**Iqsec2, IQ motif and Sec7 domain ArfGEF 2 in Rattus norvegicus**

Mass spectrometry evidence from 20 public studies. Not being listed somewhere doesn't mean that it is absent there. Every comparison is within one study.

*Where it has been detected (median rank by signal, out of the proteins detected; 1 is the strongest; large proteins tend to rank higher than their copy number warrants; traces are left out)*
• medial prefrontal cortex	no. 1100 of 4500 (1 study)
• nucleus accumbens	no. 1400 of 5900 (2 studies, 540 to 2300)
• hippocampus	no. 1300 of 4800 (7 studies, 1000 to 1800)
• neocortex	no. 1300 of 3300 (1 study)
• cerebral cortex	no. 1400 of 3900 (1 study)
• frontal cortex	no. 1900 of 6700 (1 study)
• medial amygdala	no. 1600 of 4500 (1 study)
• brain	no. 1600 of 3600 (4 studies, 950 to 1900)
• cerebellum molecular layer	no. 3200 of 5100 (1 study)
• spinal cord	no. 4000 of 7100 (1 study)

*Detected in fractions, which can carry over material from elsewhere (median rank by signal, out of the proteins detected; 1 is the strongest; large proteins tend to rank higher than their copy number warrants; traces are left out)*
• forebrain, postsynaptic density lattice	no. 47 of 360 (1 study)
• frontal cortex, synaptosomes	no. 1500 of 6700 (1 study)

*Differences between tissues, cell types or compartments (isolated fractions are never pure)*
• Rattus norvegicus brain | synaptic vesicle fraction vs synaptosome fraction | 3.6-fold lower (n=3)
• Rattus norvegicus | brain vs liver | quantified only in brain (n=3)